Plasmodium falciparum PF3D7_1232200 – Dihydrolipoyl dehydrogenase

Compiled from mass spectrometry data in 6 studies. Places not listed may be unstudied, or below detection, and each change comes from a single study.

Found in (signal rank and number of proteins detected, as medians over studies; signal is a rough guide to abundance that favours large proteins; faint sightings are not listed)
stage V gametocytes | no. 270 of 2300 (1 study)
gametocytes | no. 1000 of 4300 (1 study)
asexual blood stage (Plasmodium falciparum with Homo sapiens) | no. 1300 of 5900 (1 study)
cultured cells | no. 1000 of 3800 (2 studies, 660 to 1400)
cultured cells (Plasmodium falciparum with Homo sapiens) | no. 1000 of 2500 (1 study)

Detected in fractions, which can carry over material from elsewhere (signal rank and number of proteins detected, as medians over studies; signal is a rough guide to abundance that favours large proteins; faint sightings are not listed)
gametocytes, 35-45% sucrose fraction | no. 170 of 1700 (1 study)
gametocytes, 25-35% sucrose fraction | no. 170 of 1600 (1 study)
gametocytes, 45-60% sucrose fraction | no. 240 of 1700 (1 study)

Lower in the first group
DPL deletion vs wild type, day 12, in Plasmodium falciparum IGP2 gametocytes in cultured human red blood cells: 1.6x (n=4)